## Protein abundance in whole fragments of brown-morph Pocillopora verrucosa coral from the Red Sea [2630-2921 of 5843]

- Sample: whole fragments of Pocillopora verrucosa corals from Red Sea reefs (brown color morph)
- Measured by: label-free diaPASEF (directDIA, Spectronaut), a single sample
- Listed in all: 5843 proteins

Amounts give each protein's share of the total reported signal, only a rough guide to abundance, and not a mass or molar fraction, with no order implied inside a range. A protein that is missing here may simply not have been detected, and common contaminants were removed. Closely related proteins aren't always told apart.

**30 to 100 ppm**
id	description
Pver_g10026.t1	Alpha-aminoadipic semialdehyde synthase, mitochondrial (LKR/SDH)
Pver_g10067.t1	ADP-ribosylation factor-binding protein GGA1 (Gamma-adaptin-related protein 1) (Golgi-localized, gamma ear-containing, ARF-binding protein 1)
Pver_g1011.t1	Grainyhead-like protein 2 homolog (Brother of mammalian grainyhead) (Transcription factor CP2-like 3)
Pver_g10192.t1	Threonine--tRNA ligase 1, cytoplasmic (EC 6.1.1.3) (Threonine--tRNA ligase, cytoplasmic) (Threonyl-tRNA synthetase) (ThrRS) (Threonyl-tRNA synthetase 1)
Pver_g10208.t1	
Pver_g10407.t2	Integrin alpha-9 (Integrin alpha-RLC)
Pver_g10674.t1	
Pver_g10676.t2	Tyrosine kinase receptor Cad96Ca (EC 2.7.10.1) (Cadherin-96Ca) (Tyrosine kinase receptor HD-14)
Pver_g10706.t1	Cartilage intermediate layer protein 1 (CILP-1)
Pver_g10781.t1	Regulator of chromosome condensation
Pver_g10891.t1	Sarcoplasmic reticulum histidine-rich calcium-binding protein
Pver_g10978.t1	Vimentin-type intermediate filament-associated coiled-coil protein
Pver_g11085.t1	Torsin-1A-interacting protein 2
Pver_g11123.t2	Apoptotic protease-activating factor 1 (APAF-1)
Pver_g11161.t1	Zinc metalloproteinase nas-15 (EC 3.4.24.-) (Nematode astacin 15)
Pver_g11217.t1	Mitogen-activated protein kinase kinase kinase 7 (EC 2.7.11.25)
Pver_g11267.t1	Uncharacterized protein
Pver_g11322.t1	DNA damage-binding protein 1 (Damage-specific DNA-binding protein 1)
Pver_g11386.t1	Uncharacterized protein
Pver_g11592.t1	Pre-mRNA-splicing factor ATP-dependent RNA helicase DHX15 (EC 3.6.4.13) (DEAH box protein 15)
Pver_g11666.t1	Sphingomyelinase phosphodiesterase C (EC 3.1.4.-) (ASM-like phosphodiesterase C)
Pver_g11669.t1.1.5de5ca89	ATP-dependent Clp protease proteolytic subunit, mitochondrial (EC 3.4.21.92) (Endopeptidase Clp)
Pver_g11680.t1.1.5de5ca89	Charged multivesicular body protein 1a (Chromatin-modifying protein 1a) (CHMP1a)
Pver_g11838.t1	BTB/POZ domain-containing protein KCTD6
Pver_g11970.t1	Zinc metalloproteinase nas-15 (EC 3.4.24.-) (Nematode astacin 15)
Pver_g1198.t1	Sodium/calcium exchanger 1 (Na(+)/Ca(2+)-exchange protein 1) (Solute carrier family 8 member 1)
Pver_g12015.t1	
Pver_g12049.t1	Protein CASC1 (Cancer susceptibility candidate gene 1 protein homolog) (Lung adenoma susceptibility protein 1)
Pver_g12128.t1	Double-stranded RNA-specific editase 1 (EC 3.5.4.37) (RNA-editing deaminase 1) (RNA-editing enzyme 1) (dsRNA adenosine deaminase)
Pver_g12177.t1	Unconventional myosin-VI (Unconventional myosin-6)
Pver_g12393.t1	Pyruvate kinase PKM (EC 2.7.1.40) (Cytosolic thyroid hormone-binding protein) (CTHBP)
Pver_g12398.t1	Hepatoma-derived growth factor-related protein 3 (HRP-3) (Hepatoma-derived growth factor 2) (HDGF-2)
Pver_g1259.t1	
Pver_g12649.t2	
Pver_g12749.t1	
Pver_g12750.t1	NADH dehydrogenase [ubiquinone] 1 alpha subcomplex assembly factor 2 (Mimitin) (Myc-induced mitochondrial protein) (MMTN) (NDUFA12-like protein)
Pver_g12773.t2	Threonine synthase-like 2 (TSH2) (EC 4.2.3.-)
Pver_g12781.t1	NADPH--cytochrome P450 reductase (CPR) (P450R) (EC 1.6.2.4)
Pver_g12809.t1	Propionyl-CoA carboxylase alpha chain, mitochondrial (PCCase subunit alpha) (EC 6.4.1.3) (Propanoyl-CoA:carbon dioxide ligase subunit alpha)
Pver_g12824.t2	Coatomer subunit beta (Beta-coat protein) (Beta-COP)
Pver_g12872.t1	[Protein ADP-ribosylarginine] hydrolase (ADP-ribosylarginine hydrolase) (EC 3.2.2.19) (ADP-ribose-L-arginine cleaving enzyme)
Pver_g12954.t1	RNA-binding protein 45 (Developmentally-regulated RNA-binding protein 1) (RB-1) (RNA-binding motif protein 45)
Pver_g13034.t1	Kinesin-associated protein 3 (SpKAP115)
Pver_g13053.t1	Tripartite motif-containing protein 2 (EC 2.3.2.27) (E3 ubiquitin-protein ligase TRIM2) (RING-type E3 ubiquitin transferase TRIM2)
Pver_g1310.t1	Protein phosphatase 1A (EC 3.1.3.16) (Protein phosphatase 2C isoform alpha) (PP2C-alpha) (Protein phosphatase IA)
Pver_g13118.t1	Mitochondrial inner membrane protein OXA1L (Hsa) (OXA1Hs) (Oxidase assembly 1-like protein) (OXA1-like protein)
Pver_g13163.t1	DEAD-box ATP-dependent RNA helicase 8 (EC 3.6.4.13)
Pver_g13179.t1	Mediator of RNA polymerase II transcription subunit 4 (Mediator complex subunit 4)
Pver_g13197.t1	Sulfite oxidase (EC 1.8.3.1)
Pver_g13287.t2	INO80 complex subunit C (IES6 homolog) (hIes6)
Pver_g13369.t1	Radial spoke head 1 homolog (Meichroacidin homolog) (Meichroacidin-like sperm-specific axonemal protein) (Testis-specific gene A2-like protein)
Pver_g1350.t1	
Pver_g13503.t1	Uncharacterized protein
Pver_g1352.t2	Fibrillin-1
Pver_g13719.t2	CCR4-NOT transcription complex subunit 1 (CCR4-associated factor 1)
Pver_g13753.t1	Uncharacterized bolA-like protein C8C9.11
Pver_g13879.t1	Notch-regulated ankyrin repeat-containing protein
Pver_g14012.t1	Splicing factor 3B subunit 6 (Pre-mRNA branch site protein p14) (SF3b 14 kDa subunit)
Pver_g14013.t1	Structural maintenance of chromosomes flexible hinge domain-containing protein 1 (SMC hinge domain-containing protein 1) (EC 3.6.1.-)
Pver_g14074.t1	Prostaglandin reductase 3 (PRG-3) (EC 1.3.1.48) (Zinc-binding alcohol dehydrogenase domain-containing protein 2)
Pver_g14169.t1	Neuroligin-4, X-linked (Neuroligin X) (HNLX)
Pver_g14200.t1	
Pver_g14276.t1	Calcium-binding mitochondrial carrier protein Aralar2 (Citrin) (Mitochondrial aspartate glutamate carrier 2) (Solute carrier family 25 member 13)
Pver_g14330.t1	Methyltransferase-like protein 27 (Williams-Beuren syndrome chromosomal region 27 protein)
Pver_g14388.t1	Kinesin light chain (KLC)
Pver_g14420.t1	ADP-ribosylation factor-like protein 3
Pver_g14641.t1	Uncharacterized protein
Pver_g14647.t2	Peptidase inhibitor R3HDML
Pver_g14659.t1	Echinoderm microtubule-associated protein-like 6 (EMAP-6) (Echinoderm microtubule-associated protein-like 5-like)
Pver_g14708.t1	Uncharacterized protein
Pver_g14745.t1	Serine/threonine-protein kinase Sgk1 (EC 2.7.11.1) (Serum/glucocorticoid-regulated kinase 1)
Pver_g14767.t2	Protein DD3-3
Pver_g14871.t2	Hemicentin-2
Pver_g14890.t1	H/ACA ribonucleoprotein complex subunit DKC1 (EC 5.4.99.-) (Dyskerin)
Pver_g14976.t1	Trinucleotide repeat-containing gene 6B protein
Pver_g15063.t2	
Pver_g15152.t1	
Pver_g1555.t1	Ectonucleotide pyrophosphatase/phosphodiesterase family member 5 (E-NPP 5) (NPP-5) (EC 3.1.-.-)
Pver_g1560.t1	Disco-interacting protein 2 homolog A (DIP2 homolog A)
Pver_g15657.t1	Mitochondrial-processing peptidase subunit beta (EC 3.4.24.64) (Beta-MPP)
Pver_g15706.t2	Homeobox protein cut-like 1 (CCAAT displacement protein) (CDP) (Homeobox protein cux-1)
Pver_g15846.t1	E3 UFM1-protein ligase 1 homolog (EC 2.3.2.-) (E3 UFM1-protein transferase 1 homolog)
Pver_g15975.t1	Selenoprotein S (SelS) (VCP-interacting membrane protein)
Pver_g1606.t1	Glutathione synthetase (GSH synthetase) (GSH-S) (EC 6.3.2.3) (Glutathione synthase)
Pver_g1611.t1	
Pver_g16119.t1	ShKT domain-containing protein
Pver_g16270.t1	
Pver_g1631.t1	Ragulator complex protein LAMTOR1 (Late endosomal/lysosomal adaptor and MAPK and MTOR activator 1) (Lipid raft adaptor protein p18)
Pver_g16311.t1	Actin, cytoplasmic
Pver_g16461.t1	Hemicentin-1 (Fibulin-6) (FIBL-6)
Pver_g16627.t1	Fructose-1,6-bisphosphatase 1 (FBPase 1) (EC 3.1.3.11) (D-fructose-1,6-bisphosphate 1-phosphohydrolase 1) (Liver FBPase)
Pver_g16803.t2	DNA replication licensing factor MCM6 (EC 3.6.4.12) (p105MCM)
Pver_g16824.t1	Uncharacterized protein
Pver_g16871.t1	Endothelin-converting enzyme 1 (ECE-1) (EC 3.4.24.71)
Pver_g17175.t1	Cartilage intermediate layer protein 1 (CILP-1) (Cartilage intermediate-layer protein)
Pver_g17222.t2	E3 ubiquitin-protein ligase TRIM71 (EC 2.3.2.27) (Protein lin-41 homolog) (RING-type E3 ubiquitin transferase TRIM71) (Tripartite motif-containing protein 71)
Pver_g17227.t2	Uncharacterized protein
Pver_g17318.t1	
Pver_g17345.t1	Glycolipid transfer protein (GLTP)
Pver_g17543.t2	Serine/threonine-protein kinase N2 (EC 2.7.11.13) (PKN gamma) (Protein kinase C-like 2) (Protein-kinase C-related kinase 2)
Pver_g17688.t1	Uncharacterized protein
Pver_g17782.t1	Pre-mRNA-processing factor 40 homolog A (Formin-binding protein 11) (FBP-11) (Formin-binding protein 3)
Pver_g17822.t1	
Pver_g17848.t1	Collagen alpha-1(VI) chain
Pver_g17862.t2	V-type proton ATPase subunit C (V-ATPase subunit C) (Vacuolar proton pump subunit C)
Pver_g1800.t1	CCR4-NOT transcription complex subunit 3 (CCR4-associated factor 3)
Pver_g18024.t1	Probable serine/threonine-protein kinase DDB_G0282895 (EC 2.7.11.1)
Pver_g1805.t1	Adenylosuccinate lyase (ADSL) (ASL) (EC 4.3.2.2) (Adenylosuccinase) (ASase)
Pver_g18092.t1	Eukaryotic initiation factor 4A-III (eIF-4A-III) (eIF4A-III) (EC 3.6.4.13)
Pver_g18686.t2	Vacuolar protein sorting-associated protein 13C
Pver_g18904.t2	
Pver_g18926.t2	DBH-like monooxygenase protein 1 (EC 1.14.17.-) (DBH-related protein) (Monooxygenase X)
Pver_g19032.t1	Thiopurine S-methyltransferase (EC 2.1.1.67) (Thiopurine methyltransferase)
Pver_g1906.t1	MICOS complex subunit MIC27 (Apolipoprotein O-like) (Protein FAM121A)
Pver_g19098.t1	DED domain-containing protein
Pver_g19204.t1	Cholinesterase (EC 3.1.1.8) (Acylcholine acylhydrolase) (Butyrylcholine esterase) (Choline esterase II) (Pseudocholinesterase)
Pver_g19435.t2	N-myc-interactor (Nmi) (N-myc and STAT interactor)
Pver_g1979.t1	Uncharacterized protein
Pver_g2012.t1	Signal recognition particle 19 kDa protein (SRP19)
Pver_g2025.t1	Heat shock 70 kDa protein 14-B
Pver_g20483.t1	Contactin-associated protein 1 (Caspr) (Caspr1) (MHDNIV) (NCP1) (Neurexin IV) (Neurexin-4) (Paranodin)
Pver_g2073.t1	
Pver_g2076.t1	Phosphatidylinositol 3,4,5-trisphosphate 3-phosphatase TPTE2 (EC 3.1.3.67) (Lipid phosphatase TPIP) (TPTE and PTEN homologous inositol lipid phosphatase)
Pver_g2082.t1	ERC protein 2 (CAZ-associated structural protein 1) (CAST1)
Pver_g20852.t2	Collagen alpha-6(VI) chain
Pver_g20876.t1	Neuroblast differentiation-associated protein AHNAK (Desmoyokin)
Pver_g2151.t1	Uncharacterized protein
Pver_g21603.t1	DELTA-stichotoxin-She4b (DELTA-SHTX-She4b) (Cytolysin III) (Sticholysin II) (St II) (St-II) (StII) (StnII) (Sticholysin-2) (STCH2)
Pver_g21682.t1	Uncharacterized protein
Pver_g2299.t1	Uncharacterized protein
Pver_g23028.t1	Uncharacterized skeletal organic matrix protein 5 (Uncharacterized SOMP-5)
Pver_g23072.t1	Pancreatic secretory granule membrane major glycoprotein GP2 (Pancreatic zymogen granule membrane protein GP-2)
Pver_g23182.t1	Uncharacterized protein
Pver_g23347.t1	Contactin-associated protein-like 5 (Cell recognition molecule Caspr5)
Pver_g2377.t1	Putative tyrosinase-like protein tyr-3
Pver_g23879.t1	G-protein-signaling modulator 2 (Mosaic protein LGN)
Pver_g2476.t1	Advillin (Actin-binding protein DOC6) (p92)
Pver_g2490.t1	Contactin-associated protein 1 (Caspr) (Caspr1) (MHDNIV) (NCP1) (Neurexin IV) (Neurexin-4) (Paranodin)
Pver_g2559.t1	Retinol dehydrogenase 8 (EC 1.1.1.300) (Photoreceptor outer segment all-trans retinol dehydrogenase)
Pver_g25624.t1	Dynactin subunit 5 (Dynactin subunit p25)
Pver_g2576.t1	28S ribosomal protein S25, mitochondrial (MRP-S25) (S25mt)
Pver_g25840.t2	THO complex subunit 2 (Tho2) (hTREX120)
Pver_g25852.t2	
Pver_g26042.t1	
Pver_g2621.t1	Uncharacterized protein
Pver_g26210.t2	RING-box protein 1a (At-Rbx1
Pver_g26212.t1	Amyloid-beta A4 precursor protein-binding family B member 2
Pver_g26213.t1	Glutaredoxin-2
Pver_g26357.t1	UPF0390 protein zgc136864
Pver_g26453.t1	Mitofusin-2 (EC 3.6.5.-) (Hypertension-related protein 1) (Mitochondrial assembly regulatory factor) (HSG protein) (Transmembrane GTPase MFN2)
Pver_g26467.t1	
Pver_g26473.t2	Solute carrier family 28 member 3 (Concentrative Na(+)-nucleoside cotransporter 3) (CNT 3) (mCNT3)
Pver_g26559.t1	Metacaspase-4 (AtMC4) (EC 3.4.22.-) (Metacaspase 2d) (AtMCP2d) (Metacaspase-7)
Pver_g26728.t2	Pathogenesis-related protein 1 (AtPRB1)
Pver_g2677.t2	Coadhesin
Pver_g2709.t1	Uncharacterized protein
Pver_g2719.t1	Sorting nexin-5
Pver_g2860.t2	GDP-L-fucose synthase (EC 1.1.1.271) (GDP-4-keto-6-deoxy-D-mannose-3,5-epimerase-4-reductase) (Protein FX) (Red cell NADP(H)-binding protein)
Pver_g2863.t2	Quinone oxidoreductase-like protein 2 homolog (EC 1.-.-.-)
Pver_g3067.t2	6-phosphofructo-2-kinase/fructose-2,6-bisphosphatase 1 (6PF-2-K/Fru-2,6-P2ase 1) (PFK/FBPase 1) (6PF-2-K/Fru-2,6-P2ase liver isozyme)
Pver_g3171.t1	Glutathione S-transferase P (EC 2.5.1.18) (GST class-pi)
Pver_g3197.t1	Mucin-3A
Pver_g3212.t2	BAH and coiled-coil domain-containing protein 1 (Bromo adjacent homology domain-containing protein 2) (BAH domain-containing protein 2)
Pver_g3260.t1	Uncharacterized protein
Pver_g3269.t1	Carboxypeptidase A2 (EC 3.4.17.15)
Pver_g3279.t1	Putative exosome complex component rrp40 (Exosome component 3) (Ribosomal RNA-processing protein 40)
Pver_g3303.t1	
Pver_g3308.t1	Uncharacterized protein
Pver_g3312.t1	Uncharacterized protein
Pver_g3347.t1	Partner of Y14 and mago (PYM homolog 1 exon junction complex-associated factor) (Protein wibg homolog)
Pver_g3371.t1	Coagulation factor VIII (Procoagulant component)
Pver_g3394.t1	Arylsulfatase B (ASB) (EC 3.1.6.12) (N-acetylgalactosamine-4-sulfatase) (G4S)
Pver_g351.t1	Protein PRY1 (Pathogenesis-related protein 1)
Pver_g3623.t1	Uncharacterized protein
Pver_g3681.t1	Vesicular integral-membrane protein VIP36 (Lectin mannose-binding 2) (Vesicular integral-membrane protein 36) (VIP36)
Pver_g3699.t1	Beta-ureidopropionase (EC 3.5.1.6) (BUP-1) (Beta-alanine synthase) (N-carbamoyl-beta-alanine amidohydrolase)
Pver_g3728.t1	DNA polymerase delta subunit 4
Pver_g389.t2	Triple functional domain protein (EC 2.7.11.1) (PTPRF-interacting protein)
Pver_g3976.t1	Probable protein disulfide-isomerase A4 (EC 5.3.4.1) (ERp-72 homolog)
Pver_g398.t1	
Pver_g3983.t1	60S ribosomal protein L37a
Pver_g4026.t1	
Pver_g4029.t1	
Pver_g4064.t1	CLIP-associating protein 2 (Cytoplasmic linker-associated protein 2) (Protein Orbit homolog 2) (hOrbit2)
Pver_g4095.t1	
Pver_g4129.t2	Deleted in malignant brain tumors 1 protein (Apactin) (CRP-ductin) (Glycoprotein 300) (gp300) (Hensin) (Mucin-like glycoprotein) (Muclin) (Vomeroglandin) (p80)
Pver_g4159.t1	MAM and LDL-receptor class A domain-containing protein 2 (Skeletal organic matrix MAM and LDL-receptor 2) (SOM MAM and LDL-receptor 2)
Pver_g42.t1	Zinc metalloproteinase nas-4 (EC 3.4.24.-) (Nematode astacin 4)
Pver_g4224.t1	Dynamin-like 120 kDa protein, mitochondrial (EC 3.6.5.5) (Optic atrophy protein 1 homolog)
Pver_g4241.t1	Gamma-butyrobetaine dioxygenase (EC 1.14.11.1) (Gamma-butyrobetaine hydroxylase) (Gamma-BBH) (Gamma-butyrobetaine,2-oxoglutarate dioxygenase)
Pver_g4266.t1.1.5de5c9c5	60S ribosomal protein L9
Pver_g4286.t1	Protein FAM50A-B
Pver_g433.t1	Fibroblast growth factor 1 (FGF-1) (Acidic fibroblast growth factor) (aFGF) (Endothelial cell growth factor) (ECGF) (Heparin-binding growth factor 1) (HBGF-1)
Pver_g4364.t1	Collagen alpha-2(V) chain
Pver_g4433.t1	Oxidation resistance protein 1
Pver_g4566.t1	Syntaxin-6
Pver_g4621.t2	Pericentriolar material 1 protein (PCM-1) (mPCM-1)
Pver_g465.t1	Transcriptional enhancer factor TEF-1 (NTEF-1) (Protein GT-IIC) (TEA domain family member 1) (TEAD-1) (Transcription factor 13) (TCF-13)
Pver_g4650.t1	Apolipoprotein A-IV (Apo-AIV) (ApoA-IV) (Apolipoprotein A4)
Pver_g4658.t1	14-3-3 protein epsilon (14-3-3E)
Pver_g4772.t1	Centrosomal protein of 120 kDa (Cep120) (Coiled-coil domain-containing protein 100)
Pver_g4852.t1	
Pver_g4902.t1	SH2 domain-containing protein 4A
Pver_g4948.t1	Uncharacterized protein
Pver_g5008.t1	Eukaryotic translation initiation factor 4H (eIF-4H) (Williams-Beuren syndrome chromosomal region 1 protein homolog)
Pver_g5029.t1	Na(+)/H(+) antiporter NhaA (Sodium/proton antiporter NhaA)
Pver_g5053.t1	
Pver_g5112.t1	Uncharacterized protein
Pver_g5116.t1	
Pver_g5406.t1	uncharacterized protein LOC106178366
Pver_g5429.t1	
Pver_g5441.t1	Neurogenic locus notch-like protein 1
Pver_g5482.t1	Succinate dehydrogenase [ubiquinone] iron-sulfur subunit, mitochondrial (EC 1.3.5.1) (Iron-sulfur subunit of complex II) (Ip)
Pver_g5483.t1	TAR DNA-binding protein 43 (TDP-43)
Pver_g5598.t1	CUB and peptidase domain-containing protein 1
Pver_g5665.t1	E3 ubiquitin-protein ligase DZIP3
Pver_g5682.t1	Tropomyosin beta chain (Beta-tropomyosin) (Tropomyosin-2)
Pver_g5708.t2	Host cell factor 1 (HCF) (HCF-1) (C1 factor) (VCAF) (VP16 accessory protein)
Pver_g5719.t1	Telomerase RNA component interacting RNase (EC 3.1.13.-) (Exoribonuclease Trir)
Pver_g5723.t1	PC3-like endoprotease variant B (EC 3.4.21.-) (SPC3)
Pver_g5832.t1	Serine/threonine-protein phosphatase PP1-beta catalytic subunit (PP-1B) (EC 3.1.3.16)
Pver_g5843.t1	
Pver_g5861.t1	Poly(U)-specific endoribonuclease-B (EC 3.1.-.-) (Protein endoU-B) (Uridylate-specific endoribonuclease-B)
Pver_g6207.t1	Serine/threonine-protein phosphatase PP1-alpha catalytic subunit (PP-1A) (EC 3.1.3.16)
Pver_g6286.t1	Ras-related protein Rab-35 (GTP-binding protein RAY) (Ras-related protein Rab-1C)
Pver_g6355.t1	Cytosolic Fe-S cluster assembly factor NUBP2 homolog
Pver_g6359.t1	26S proteasome non-ATPase regulatory subunit 6 (26S proteasome regulatory subunit RPN7) (26S proteasome regulatory subunit S10) (p42A)
Pver_g6400.t2	Protein SSUH2 homolog (Protein ssu-2 homolog)
Pver_g6407.t1	Coiled-coil and C2 domain-containing protein 2A
Pver_g6445.t1	Uncharacterized protein
Pver_g6462.t2	CUB and peptidase domain-containing protein 2
Pver_g6476.t1	
Pver_g6577.t2	WD repeat-containing protein 43 (U3 small nucleolar RNA-associated protein 5 homolog)
Pver_g6624.t1	Probable inactive purple acid phosphatase 9
Pver_g6735.t2	Saccharopine dehydrogenase
Pver_g6890.t1	Glutamate synthase
Pver_g6908.t1	ATP-binding cassette sub-family F member 3
Pver_g6965.t1	Transmembrane channel-like protein 5
Pver_g7049.t1	Prefoldin subunit 3 (von Hippel-Lindau-binding protein 1) (VBP-1) (VHL-binding protein 1)
Pver_g71.t1	Ras-related protein Rab-23
Pver_g7116.t2	Translocon-associated protein subunit alpha (TRAP-alpha) (PGP35) (Signal sequence receptor subunit alpha) (SSR-alpha)
Pver_g7132.t1	Probable steroid-binding protein 3 (AtMP3) (Membrane-associated progesterone-binding protein 2) (AtMAPR2)
Pver_g7148.t1	Hemicentin-1 (Fibulin-6) (FIBL-6)
Pver_g7242.t1	Allene oxide synthase-lipoxygenase protein
Pver_g7336.t1	Uncharacterized protein
Pver_g7340.t1	DOMON domain-containing protein
Pver_g7462.t1	FZ domain-containing protein
Pver_g7551.t2	Synaptotagmin-4 (Synaptotagmin IV) (SytIV)
Pver_g7665.t1	Uncharacterized protein
Pver_g7687.t2	Ribonuclease 3 (EC 3.1.26.3) (Ribonuclease III) (RNase III)
Pver_g7691.t1	Acyl-CoA dehydrogenase family member 10 (ACAD-10) (EC 1.3.99.-)
Pver_g7751.t1	Uncharacterized skeletal organic matrix protein 5 (Uncharacterized SOMP-5)
Pver_g778.t1	Short-chain specific acyl-CoA dehydrogenase, mitochondrial (SCAD) (EC 1.3.8.1) (Butyryl-CoA dehydrogenase)
Pver_g7804.t1	COMM domain-containing protein 9
Pver_g784.t1	Zinc metalloproteinase nas-13 (EC 3.4.24.-) (Nematode astacin 13)
Pver_g7915.t1	Tumor necrosis factor alpha-induced protein 8 (TNF alpha-induced protein 8)
Pver_g7976.t1	
Pver_g8107.t1	
Pver_g8162.t1	Hemicentin-1 (Fibulin-6) (FIBL-6)
Pver_g8256.t1	Inverted formin-2 (HBEBP2-binding protein C)
Pver_g8377.t1	Autophagy-related protein 16-1 (APG16-like 1)
Pver_g8573.t2	Ubiquitin
Pver_g8657.t1	Twinfilin-1
Pver_g8721.t2	
Pver_g8746.t1	DED domain-containing protein
Pver_g8781.t2	Netrin receptor UNC5C (Protein unc-5 homolog 3) (Protein unc-5 homolog C) (Rostral cerebellar malformation protein)
Pver_g883.t1	3'-5' ssDNA/RNA exonuclease TatD (EC 3.1.11.-) (EC 3.1.13.-) (DNase TatD)
Pver_g8884.t1	
Pver_g9027.t1	Vacuolar protein-sorting-associated protein 36 (ESCRT-II complex subunit VPS36)
Pver_g9067.t1	Eukaryotic translation initiation factor 3 subunit I (eIF3i)
Pver_g9146.t2	Proto-oncogene tyrosine-protein kinase LCK (EC 2.7.10.2) (Protein-tyrosine kinase C-TKL) (p56tk1)
Pver_g9236.t3	Prickle-like protein 2
Pver_g9239.t1	Medium-chain acyl-CoA ligase ACSF2, mitochondrial (EC 6.2.1.2)
Pver_g9267.t1	Apolipophorins
Pver_g9270.t1	Ig-like domain-containing protein
Pver_g9485.t1	
Pver_g9510.t1	Exocyst complex component 3 (Exocyst complex component Sec6)
Pver_g9518.t1	Survival of motor neuron-related-splicing factor 30 (Survival motor neuron domain-containing protein 1)
Pver_g9567.t1	Porphobilinogen deaminase (EC 2.5.1.61) (Hydroxymethylbilane synthase) (HMBS)
Pver_g9570.t1	Replication factor C subunit 4 (Activator 1 subunit 4)
Pver_g9699.t1	Dedicator of cytokinesis protein 11 (Activated Cdc42-associated guanine nucleotide exchange factor) (ACG) (Zizimin-2)
Pver_g9826.t2	Nucleolysin TIAR (TIA-1-related protein)
Pver_g9829.t1	Eukaryotic translation initiation factor 5B (eIF-5B) (EC 3.6.5.3) (Translation initiation factor IF-2)
Pver_g988.t1	Adenylyltransferase and sulfurtransferase UBA4
Pver_g9905.t2	Heat shock protein 75 kDa, mitochondrial (HSP 75) (TNFR-associated protein 1) (Tumor necrosis factor type 1 receptor-associated protein) (TRAP-1)
Pver_g9937.t1	
Pver_g9960.t1	Golgi-associated plant pathogenesis-related protein 1 (GAPR-1) (Golgi-associated PR-1 protein) (Glioma pathogenesis-related protein 2) (GliPR 2)
Pver_g999.t1	ER membrane protein complex subunit 7
Pver_novel_model_221_5de57afd	Uncharacterized protein
Pver_novel_model_273_5de57afd	Uncharacterized protein
Pver_novel_model_369_5de57afd	Calsequestrin-2 (Laminin-binding protein)
Pver_novel_model_788_5de57afd	28S ribosomal protein S31, mitochondrial (MRP-S31) (S31mt)